**Carnitine and acylcarnitines in serum of wild-type mice after a short treadmill run**

Wild-type mice ran for 15 minutes on a treadmill and were then anaesthetised with isoflurane. Blood was drawn from the left ventricle and allowed to clot to give serum. A targeted panel measured free carnitine and its esters with short-, medium- and long-chain acyl groups. Fatty acids are carried into mitochondria for oxidation as these esters, so the serum pattern reflects fatty acid and branched-chain amino acid breakdown; these animals are the controls for a mutant line designated 113Q.

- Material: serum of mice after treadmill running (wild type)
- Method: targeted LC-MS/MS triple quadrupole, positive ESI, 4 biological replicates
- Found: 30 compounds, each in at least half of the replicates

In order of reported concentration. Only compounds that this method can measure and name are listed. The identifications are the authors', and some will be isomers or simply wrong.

- Carnitine
- Acetylcarnitine
- CAR 3:0
- Butyrylcarnitine or Isobutyrylcarnitine
- CAR 16:0
- CAR 18:1
- CAR 18:0
- Isovalerylcarnitine or 2-Methylbutyrylcarnitine
- CAR 14:0
- CAR 18:2
- CAR 16:1
- CAR 14:1
- CAR 6:0
- CAR 12:0
- CAR 20:1
- CAR 18:2;OH
- CAR 16:0;OH
- CAR 20:4
- CAR 10:0
- CAR 10:1
- CAR 14:2
- CAR 14:0;OH
- CAR 8:0
- CAR 5:0-DC
- CAR 12:1
- CAR 20:2
- CAR 20:0
- CAR 12:0;OH
- CAR 20:3
- CAR 8:1

Free carnitine and acetylcarnitine dominate the panel, followed by propionylcarnitine (CAR 3:0), which comes largely from branched-chain amino acid and odd-chain catabolism. Among fatty acyl esters, long-chain species such as CAR 16:0 and CAR 18:1 are higher than medium-chain ones like CAR 8:0 and CAR 10:0.